## Solute carrier family 41 member 1 (SLC41A1) in Homo sapiens

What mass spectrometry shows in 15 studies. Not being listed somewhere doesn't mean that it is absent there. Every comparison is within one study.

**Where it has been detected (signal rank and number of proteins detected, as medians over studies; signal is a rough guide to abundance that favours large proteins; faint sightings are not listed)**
  IMR-90 cells: #3000 of 7500 (1 study)
  U2OS cells: #5900 of 8700 (1 study)
  prostate cancer cells: #6500 of 9600 (1 study)

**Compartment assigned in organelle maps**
  cytosol (UniProt gives cell membrane and basolateral cell membrane): SGBS preadipocytes

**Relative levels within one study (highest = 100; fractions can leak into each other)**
  BT-20 cells 100, SUM149PT cells 79, HCC38 cells 79, MDA-MB-157 cells 75, down to T47D cells 49
  COG-LL-402h cells 100, SUP-B15 cells 83, MHH-CALL-3 cells 68, P30-OHKUBO cells 66, down to ALL-SIL cells 21

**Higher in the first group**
  narciclasine (24 h) vs DMSO, in human HMC3 microglial cells: 2.7× (n=3)
  Torin2 (24 h) vs DMSO, in human HMC3 microglial cells: 4.1× (n=3)
  elesclomol with CuCl2 vs vehicle (DMSO), in human HT-1080 fibrosarcoma cells: 1.3× (n=3)
  10 mM FAC with copper vs untreated, in human Huh7 hepatoma cells: 1.5× (n=4)
  10 nM R1881 vs ethanol vehicle, in human LNCaP cells grown in charcoal-stripped serum medium: 4.6× (n=3)
  palbociclib (7 days) vs DMSO, serum-free medium for the last 24 h, in human MDA-MB-231 breast cancer cells: 2.7× (n=3)
  5 uM brequinar (24 h) vs DMSO, in human PaTu-8988T pancreatic cancer cells: 1.8× (n=3)
  rosiglitazone vs DMSO (8 days), in in vitro differentiated human SGBS adipocytes: 1.6× (n=3)

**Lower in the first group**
  neoplastic parenchyma vs histologically healthy acinar parenchyma, in microdissected parenchymal regions of pancreas from pancreatic ductal adenocarcinoma patients: 2.9× (n=9)

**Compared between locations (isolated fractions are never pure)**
  MoVes vs small EVs, in extracellular vesicles from human MDA-MB-231 breast cancer cells: 1.6× higher (n=3)